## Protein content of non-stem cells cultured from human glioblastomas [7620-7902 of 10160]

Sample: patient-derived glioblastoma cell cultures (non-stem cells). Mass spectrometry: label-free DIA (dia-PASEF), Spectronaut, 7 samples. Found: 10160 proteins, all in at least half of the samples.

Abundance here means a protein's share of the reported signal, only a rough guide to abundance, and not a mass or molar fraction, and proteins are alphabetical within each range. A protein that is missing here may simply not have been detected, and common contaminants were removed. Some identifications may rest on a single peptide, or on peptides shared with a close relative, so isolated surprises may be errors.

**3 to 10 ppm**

| gene name | protein id | description |
| --- | --- | --- |
| ACAN | P16112 | Aggrecan core protein |
| ACOT11 | Q8WXI4 | Acyl-coenzyme A thioesterase 11 |
| ACSL6 | Q9UKU0 | Long-chain-fatty-acid--CoA ligase 6 |
| ACTR6 | Q9GZN1 | Actin-related protein 6 |
| ACTR8 | Q9H981 | Actin-related protein 8 |
| ALG10 | Q5BKT4 | Dol-P-Glc:Glc(2)Man(9)GlcNAc(2)-PP-Dol alpha-1,2-glucosyltransferase |
| AMFR | Q9UKV5 | E3 ubiquitin-protein ligase AMFR |
| ANKRD40 | Q6AI12 | Ankyrin repeat domain-containing protein 40 |
| ANKRD54 | Q6NXT1 | Ankyrin repeat domain-containing protein 54 |
| AOC3 | Q16853 | Amine oxidase [copper-containing] 3 |
| ARAP3 | Q8WWN8 | Arf-GAP with Rho-GAP domain, ANK repeat and PH domain-containing protein 3 |
| ARHGAP26 | Q9UNA1 | Rho GTPase-activating protein 26 |
| ARID1B | Q8NFD5 | AT-rich interactive domain-containing protein 1B |
| ARID4A | P29374 | AT-rich interactive domain-containing protein 4A |
| ARL6 | Q9H0F7 | ADP-ribosylation factor-like protein 6 |
| ARMC5 | Q96C12 | Armadillo repeat-containing protein 5 |
| ATG4C | Q96DT6 | Cysteine protease ATG4C |
| ATRNL1 | Q5VV63 | Attractin-like protein 1 |
| AURKB | Q96GD4 | Aurora kinase B |
| B3GNT2 | Q9NY97 | N-acetyllactosaminide beta-1,3-N-acetylglucosaminyltransferase 2 |
| B4GALT5 | O43286 | Beta-1,4-galactosyltransferase 5 |
| BBS2 | Q9BXC9 | BBSome complex member BBS2 |
| BCL2L12 | Q9HB09 | Bcl-2-like protein 12 |
| BMI1 | P35226 | Polycomb complex protein BMI-1 |
| BOK | Q9UMX3 | Bcl-2-related ovarian killer protein |
| BPTF | Q12830 | Nucleosome-remodeling factor subunit BPTF |
| BRMS1L | Q5PSV4 | Breast cancer metastasis-suppressor 1-like protein |
| BSN | Q9UPA5 | Protein bassoon |
| BTBD10 | Q9BSF8 | BTB/POZ domain-containing protein 10 |
| BTN3A1 | O00481 | Butyrophilin subfamily 3 member A1 |
| C15orf39 | Q6ZRI6 | Uncharacterized protein C15orf39 |
| C2orf76 | Q3KRA6 | UPF0538 protein C2orf76 |
| C9orf40 | Q8IXQ3 | Uncharacterized protein C9orf40 |
| CASP10 | Q92851 | Caspase-10 |
| CCDC174 | Q6PII3 | Coiled-coil domain-containing protein 174 |
| CCND3 | P30281 | G1/S-specific cyclin-D3 |
| CCNK | O75909 | Cyclin-K |
| CDAN1 | Q8IWY9 | Codanin-1 |
| CDC25B | P30305 | M-phase inducer phosphatase 2 |
| CDCA2 | Q69YH5 | Cell division cycle-associated protein 2 |
| CDK14 | O94921 | Cyclin-dependent kinase 14 |
| CDK19 | Q9BWU1 | Cyclin-dependent kinase 19 |
| CDK5RAP2 | Q96SN8 | CDK5 regulatory subunit-associated protein 2 |
| CEP44 | Q9C0F1 | Centrosomal protein of 44 kDa |
| CERS4 | Q9HA82 | Ceramide synthase 4 |
| CFAP69 | A5D8W1 | Cilia- and flagella-associated protein 69 |
| CGNL1 | Q0VF96 | Cingulin-like protein 1 |
| CHCHD4 | Q8N4Q1 | Mitochondrial intermembrane space import and assembly protein 40 |
| CHST10 | O43529 | Carbohydrate sulfotransferase 10 |
| CIAO3 | Q9H6Q4 | Cytosolic iron-sulfur assembly component 3 |
| CILP2 | Q8IUL8 | Cartilage intermediate layer protein 2 |
| CLDN11 | O75508 | Claudin-11 |
| CLEC11A | Q9Y240 | C-type lectin domain family 11 member A |
| COBL | O75128 | Protein cordon-bleu |
| COX17 | Q14061 | Cytochrome c oxidase copper chaperone |
| COX19 | Q49B96 | Cytochrome c oxidase assembly protein COX19 |
| CPTP | Q5TA50 | Ceramide-1-phosphate transfer protein |
| CRCP | O75575 | DNA-directed RNA polymerase III subunit RPC9 |
| CRLS1 | Q9UJA2 | Cardiolipin synthase (CMP-forming) |
| CRYBG1 | Q9Y4K1 | Beta/gamma crystallin domain-containing protein 1 |
| CTDSPL2 | Q05D32 | CTD small phosphatase-like protein 2 |
| CTNNAL1 | Q9UBT7 | Alpha-catulin |
| CTNNBIP1 | Q9NSA3 | Beta-catenin-interacting protein 1 |
| CTSO | P43234 | Cathepsin O |
| DCAF13 | Q9NV06 | DDB1- and CUL4-associated factor 13 |
| DCP1B | Q8IZD4 | mRNA-decapping enzyme 1B |
| DDX10 | Q13206 | Probable ATP-dependent RNA helicase DDX10 |
| DENND11 | A4D1U4 | DENN domain-containing protein 11 |
| DENND3 | A2RUS2 | DENN domain-containing protein 3 |
| DENND4A | Q7Z401 | C-myc promoter-binding protein |
| DNAAF2 | Q9NVR5 | Protein kintoun |
| DNAJC25 | Q9H1X3 | DnaJ homolog subfamily C member 25 |
| DPYS | Q14117 | Dihydropyrimidinase |
| EBNA1BP2 | Q99848 | Probable rRNA-processing protein EBP2 |
| ENGASE | Q8NFI3 | Cytosolic endo-beta-N-acetylglucosaminidase |
| EP300 | Q09472 | Histone acetyltransferase p300 |
| EPPK1 | P58107 | Epiplakin |
| ERO1B | Q86YB8 | ERO1-like protein beta |
| EZH1 | Q92800 | Histone-lysine N-methyltransferase EZH1 |
| FAM124A | Q86V42 | Protein FAM124A |
| FAM151B | Q6UXP7 | Protein FAM151B |
| FASTKD3 | Q14CZ7 | FAST kinase domain-containing protein 3, mitochondrial |
| FBXO2 | Q9UK22 | F-box only protein 2 |
| FLRT3 | Q9NZU0 | Leucine-rich repeat transmembrane protein FLRT3 |
| FRS2 | Q8WU20 | Fibroblast growth factor receptor substrate 2 |
| FURIN | P09958 | Furin |
| FZD6 | O60353 | Frizzled-6 |
| GABPB2 | Q8TAK5 | GA-binding protein subunit beta-2 |
| GALNT4 | Q8N4A0 | Polypeptide N-acetylgalactosaminyltransferase 4 |
| GAS2L1 | Q99501 | GAS2-like protein 1 |
| GFRA1 | P56159 | GDNF family receptor alpha-1 |
| GJC1 | P36383 | Gap junction gamma-1 protein |
| GK5 | Q6ZS86 | Glycerol kinase 5 |
| GNG7 | O60262 | Guanine nucleotide-binding protein G(I)/G(S)/G(O) subunit gamma-7 |
| GON4L | Q3T8J9 | GON-4-like protein |
| GPATCH1 | Q9BRR8 | G patch domain-containing protein 1 |
| GPATCH2 | Q9NW75 | G patch domain-containing protein 2 |
| GPATCH4 | Q5T3I0 | G patch domain-containing protein 4 |
| GRAMD1B | Q3KR37 | Protein Aster-B |
| GRAMD4 | Q6IC98 | GRAM domain-containing protein 4 |
| GRPEL2 | Q8TAA5 | GrpE protein homolog 2, mitochondrial |
| GSE1 | Q14687 | Genetic suppressor element 1 |
| GSTA4 | O15217 | Glutathione S-transferase A4 |
| HACD4 | Q5VWC8 | Very-long-chain (3R)-3-hydroxyacyl-CoA dehydratase 4 |
| HAUS2 | Q9NVX0 | HAUS augmin-like complex subunit 2 |
| HCLS1 | P14317 | Hematopoietic lineage cell-specific protein |
| HELB | Q8NG08 | DNA helicase B |
| HERC3 | Q15034 | Probable E3 ubiquitin-protein ligase HERC3 |
| HLCS | P50747 | Biotin--protein ligase |
| HRH1 | P35367 | Histamine H1 receptor |
| IFT46 | Q9NQC8 | Intraflagellar transport protein 46 homolog |
| INO80 | Q9ULG1 | Chromatin-remodeling ATPase INO80 |
| INPP5E | Q9NRR6 | Phosphatidylinositol polyphosphate 5-phosphatase type IV |
| ITPRIPL2 | Q3MIP1 | Inositol 1,4,5-trisphosphate receptor-interacting protein-like 2 |
| KANSL1 | Q7Z3B3 | KAT8 regulatory NSL complex subunit 1 |
| KAT2B | Q92831 | Histone acetyltransferase KAT2B |
| KATNA1 | O75449 | Katanin p60 ATPase-containing subunit A1 |
| KBTBD6 | Q86V97 | Kelch repeat and BTB domain-containing protein 6 |
| KCTD20 | Q7Z5Y7 | BTB/POZ domain-containing protein KCTD20 |
| KCTD21 | Q4G0X4 | BTB/POZ domain-containing protein KCTD21 |
| KIF23 | Q02241 | Kinesin-like protein KIF23 |
| KIN | O60870 | DNA/RNA-binding protein KIN17 |
| L3MBTL2 | Q969R5 | Lethal(3)malignant brain tumor-like protein 2 |
| LDB1 | Q86U70 | LIM domain-binding protein 1 |
| LENG8 | Q96PV6 | Leukocyte receptor cluster member 8 |
| LMO4 | P61968 | LIM domain transcription factor LMO4 |
| LONRF2 | Q1L5Z9 | LON peptidase N-terminal domain and RING finger protein 2 |
| LRRC8E | Q6NSJ5 | Volume-regulated anion channel subunit LRRC8E |
| MAGI1 | Q96QZ7 | Membrane-associated guanylate kinase, WW and PDZ domain-containing protein 1 |
| MAST3 | O60307 | Microtubule-associated serine/threonine-protein kinase 3 |
| MAST4 | O15021 | Microtubule-associated serine/threonine-protein kinase 4 |
| MASTL | Q96GX5 | Serine/threonine-protein kinase greatwall |
| MEAF6 | Q9HAF1 | Chromatin modification-related protein MEAF6 |
| MIGA1 | Q8NAN2 | Mitoguardin 1 |
| MLKL | Q8NB16 | Mixed lineage kinase domain-like protein |
| MLPH | Q9BV36 | Melanophilin |
| MMAA | Q8IVH4 | Methylmalonic aciduria type A protein, mitochondrial |
| MRGBP | Q9NV56 | MRG/MORF4L-binding protein |
| MRM3 | Q9HC36 | rRNA methyltransferase 3, mitochondrial |
| MSL2 | Q9HCI7 | E3 ubiquitin-protein ligase MSL2 |
| MTHFR | P42898 | Methylenetetrahydrofolate reductase (NADPH) |
| MTNAP1 | Q9BSJ5 | Mitochondrial nucleoid-associated protein 1 |
| MUC16 | Q8WXI7 | Mucin-16 |
| NAALADL2 | Q58DX5 | Inactive N-acetylated-alpha-linked acidic dipeptidase-like protein 2 |
| NAPEPLD | Q6IQ20 | N-acyl-phosphatidylethanolamine-hydrolyzing phospholipase D |
| NDN | Q99608 | Necdin |
| NDUFAF8 | A1L188 | NADH dehydrogenase [ubiquinone] 1 alpha subcomplex assembly factor 8 |
| NFYA | P23511 | Nuclear transcription factor Y subunit alpha |
| NIP7 | Q9Y221 | 60S ribosome subunit biogenesis protein NIP7 homolog |
| NRGN | Q92686 | Neurogranin |
| NUP42 | O15504 | Nucleoporin NUP42 |
| NXT2 | Q9NPJ8 | NTF2-related export protein 2 |
| OTUD5 | Q96G74 | OTU domain-containing protein 5 |
| OXNAD1 | Q96HP4 | Oxidoreductase NAD-binding domain-containing protein 1 |
| PAAT | Q9H8K7 | ATPase PAAT |
| PACC1 | Q9H813 | Proton-activated chloride channel |
| PAG1 | Q9NWQ8 | Phosphoprotein associated with glycosphingolipid-enriched microdomains 1 |
| PARP2 | Q9UGN5 | Poly [ADP-ribose] polymerase 2 |
| PAXIP1 | Q6ZW49 | PAX-interacting protein 1 |
| PBX2 | P40425 | Pre-B-cell leukemia transcription factor 2 |
| PCDH18 | Q9HCL0 | Protocadherin-18 |
| PCMTD2 | Q9NV79 | Protein-L-isoaspartate O-methyltransferase domain-containing protein 2 |
| PCTP | Q9UKL6 | Phosphatidylcholine transfer protein |
| PDE4A | P27815 | 3',5'-cyclic-AMP phosphodiesterase 4A |
| PI4K2B | Q8TCG2 | Phosphatidylinositol 4-kinase type 2-beta |
| PIAS1 | O75925 | E3 SUMO-protein ligase PIAS1 |
| PIAS2 | O75928 | E3 SUMO-protein ligase PIAS2 |
| PIKFYVE | Q9Y2I7 | 1-phosphatidylinositol 3-phosphate 5-kinase |
| PLD2 | O14939 | Phospholipase D2 |
| PLPP5 | Q8NEB5 | Phospholipid phosphatase 5 |
| PNO1 | Q9NRX1 | RNA-binding protein PNO1 |
| POLG2 | Q9UHN1 | DNA polymerase subunit gamma-2 |
| POLR3D | P05423 | DNA-directed RNA polymerase III subunit RPC4 |
| PPARD | Q03181 | Peroxisome proliferator-activated receptor delta |
| PPP2R3B | Q9Y5P8 | Serine/threonine-protein phosphatase 2A regulatory subunit B'' subunit beta |
| PPP2R3C | Q969Q6 | Serine/threonine-protein phosphatase 2A regulatory subunit B'' subunit gamma |
| PRELP | P51888 | Prolargin |
| PRKD3 | O94806 | Serine/threonine-protein kinase D3 |
| PRMT7 | Q9NVM4 | Protein arginine N-methyltransferase 7 |
| PROSER1 | Q86XN7 | Proline and serine-rich protein 1 |
| PRPF38A | Q8NAV1 | Pre-mRNA-splicing factor 38A |
| PWWP2A | Q96N64 | PWWP domain-containing protein 2A |
| RAB3A | P20336 | Ras-related protein Rab-3A |
| RAB3IP | Q96QF0 | Rab-3A-interacting protein |
| RASSF1 | Q9NS23 | Ras association domain-containing protein 1 |
| RBM7 | Q9Y580 | RNA-binding protein 7 |
| RBMX2 | Q9Y388 | RNA-binding motif protein, X-linked 2 |
| RBPJ | Q06330 | Recombining binding protein suppressor of hairless |
| RDH5 | Q92781 | Retinol dehydrogenase 5 |
| REEP6 | Q96HR9 | Receptor expression-enhancing protein 6 |
| RELL1 | Q8IUW5 | RELT-like protein 1 |
| REPIN1 | Q9BWE0 | DNA-binding protein REPIN1 |
| RFLNB | Q8N5W9 | Refilin-B |
| RING1 | Q06587 | E3 ubiquitin-protein ligase RING1 |
| RLIM | Q9NVW2 | E3 ubiquitin-protein ligase RLIM |
| RP9 | Q8TA86 | Retinitis pigmentosa 9 protein |
| S1PR3 | Q99500 | Sphingosine 1-phosphate receptor 3 |
| SAT2 | Q96F10 | Thialysine N-epsilon-acetyltransferase |
| SCAPER | Q9BY12 | S phase cyclin A-associated protein in the endoplasmic reticulum |
| SDK1 | Q7Z5N4 | Protein sidekick-1 |
| SEMA5A | Q13591 | Semaphorin-5A |
| SENP5 | Q96HI0 | Sentrin-specific protease 5 |
| SERPINB7 | O75635 | Serpin B7 |
| SESN3 | P58005 | Sestrin-3 |
| SFSWAP | Q12872 | Splicing factor, suppressor of white-apricot homolog |
| SHROOM2 | Q13796 | Protein Shroom2 |
| SIRT6 | Q8N6T7 | NAD-dependent protein deacylase sirtuin-6 |
| SLC25A19 | Q9HC21 | Mitochondrial thiamine pyrophosphate carrier |
| SLC25A30 | Q5SVS4 | Kidney mitochondrial carrier protein 1 |
| SLC25A35 | Q3KQZ1 | Solute carrier family 25 member 35 |
| SLC35A1 | P78382 | CMP-sialic acid transporter |
| SLC6A6 | P31641 | Sodium- and chloride-dependent taurine transporter |
| SLC6A8 | P48029 | Sodium- and chloride-dependent creatine transporter 1 |
| SMARCD1 | Q96GM5 | SWI/SNF-related matrix-associated actin-dependent regulator of chromatin subfamily D member 1 |
| SMUG1 | Q53HV7 | Single-strand selective monofunctional uracil DNA glycosylase |
| SP110 | Q9HB58 | Sp110 nuclear body protein |
| SP9 | P0CG40 | Transcription factor Sp9 |
| SPON2 | Q9BUD6 | Spondin-2 |
| SPPL3 | Q8TCT6 | Signal peptide peptidase-like 3 |
| SPRED2 | Q7Z698 | Sprouty-related, EVH1 domain-containing protein 2 |
| SPRY4 | Q9C004 | Protein sprouty homolog 4 |
| SRF | P11831 | Serum response factor |
| SRFBP1 | Q8NEF9 | Serum response factor-binding protein 1 |
| SSBP2 | P81877 | Single-stranded DNA-binding protein 2 |
| SSBP3 | Q9BWW4 | Single-stranded DNA-binding protein 3 |
| ST7 | Q9NRC1 | Suppressor of tumorigenicity 7 protein |
| STX11 | O75558 | Syntaxin-11 |
| STXBP6 | Q8NFX7 | Syntaxin-binding protein 6 |
| SUGCT | Q9HAC7 | Succinyl-CoA:glutarate CoA-transferase |
| SULT1A3/SULT1A4 | P0DMM9 | Sulfotransferase 1A3 |
| SURF6 | O75683 | Surfeit locus protein 6 |
| SZT2 | Q5T011 | KICSTOR complex protein SZT2 |
| TAF1L | Q8IZX4 | Transcription initiation factor TFIID subunit 1-like |
| TBX2 | Q13207 | T-box transcription factor TBX2 |
| TEFM | Q96QE5 | Transcription elongation factor, mitochondrial |
| TEX44 | Q53QW1 | Testis-expressed protein 44 |
| TIAM2 | Q8IVF5 | Rho guanine nucleotide exchange factor TIAM2 |
| TIMELESS | Q9UNS1 | Protein timeless homolog |
| TIMM10B | Q9Y5J6 | Mitochondrial import inner membrane translocase subunit Tim10 B |
| TM7SF2 | O76062 | Delta(14)-sterol reductase TM7SF2 |
| TMEM184B | Q9Y519 | Transmembrane protein 184B |
| TMEM219 | Q86XT9 | Insulin-like growth factor-binding protein 3 receptor |
| TMEM9 | Q9P0T7 | Proton-transporting V-type ATPase complex assembly regulator TMEM9 |
| TMPPE | Q6ZT21 | Transmembrane protein with metallophosphoesterase domain |
| TNFAIP3 | P21580 | Tumor necrosis factor alpha-induced protein 3 |
| TNFRSF10D | Q9UBN6 | Tumor necrosis factor receptor superfamily member 10D |
| TNRC6A | Q8NDV7 | Trinucleotide repeat-containing gene 6A protein |
| TPPP | O94811 | Tubulin polymerization-promoting protein |
| TPRN | Q4KMQ1 | Taperin |
| TRIAP1 | O43715 | TP53-regulated inhibitor of apoptosis 1 |
| TRIM24 | O15164 | Transcription intermediary factor 1-alpha |
| TRIM41 | Q8WV44 | E3 ubiquitin-protein ligase TRIM41 |
| TRIM65 | Q6PJ69 | E3 ubiquitin-protein ligase TRIM65 |
| TRIM68 | Q6AZZ1 | E3 ubiquitin-protein ligase TRIM68 |
| TRIT1 | Q9H3H1 | tRNA dimethylallyltransferase |
| TSEN2 | Q8NCE0 | tRNA-splicing endonuclease subunit Sen2 |
| TTC14 | Q96N46 | Tetratricopeptide repeat protein 14 |
| TUT1 | Q9H6E5 | Speckle targeted PIP5K1A-regulated poly(A) polymerase |
| TUT4 | Q5TAX3 | Terminal uridylyltransferase 4 |
| TYSND1 | Q2T9J0 | Peroxisomal leader peptide-processing protease |
| UBXN2B | Q14CS0 | UBX domain-containing protein 2B |
| UHRF1 | Q96T88 | E3 ubiquitin-protein ligase UHRF1 |
| USF2 | Q15853 | Upstream stimulatory factor 2 |
| USP18 | Q9UMW8 | Ubl carboxyl-terminal hydrolase 18 |
| VAMP4 | O75379 | Vesicle-associated membrane protein 4 |
| ZBTB1 | Q9Y2K1 | Zinc finger and BTB domain-containing protein 1 |
| ZBTB4 | Q9P1Z0 | Zinc finger and BTB domain-containing protein 4 |
| ZBTB48 | P10074 | Zinc finger and BTB domain-containing protein 48 |
| ZC3H13 | Q5T200 | Zinc finger CCCH domain-containing protein 13 |
| ZCCHC24 | Q8N2G6 | Zinc finger CCHC domain-containing protein 24 |
| ZFAND5 | O76080 | AN1-type zinc finger protein 5 |
| ZFAND6 | Q6FIF0 | AN1-type zinc finger protein 6 |
| ZGPAT | Q8N5A5 | Zinc finger CCCH-type with G patch domain-containing protein |
| ZHX1 | Q9UKY1 | Zinc fingers and homeoboxes protein 1 |
| ZKSCAN1 | P17029 | Zinc finger protein with KRAB and SCAN domains 1 |
| ZKSCAN8 | Q15776 | Zinc finger protein with KRAB and SCAN domains 8 |
| ZMIZ2 | Q8NF64 | Zinc finger MIZ domain-containing protein 2 |
| ZMYM2 | Q9UBW7 | Zinc finger MYM-type protein 2 |
| ZNF574 | Q6ZN55 | Zinc finger protein 574 |
| ZNF609 | O15014 | Zinc finger protein 609 |
| ZNF664 | Q8N3J9 | Zinc finger protein 664 |
| ZNF777 | Q9ULD5 | Zinc finger protein 777 |
| ZXDC | Q2QGD7 | Zinc finger protein ZXDC |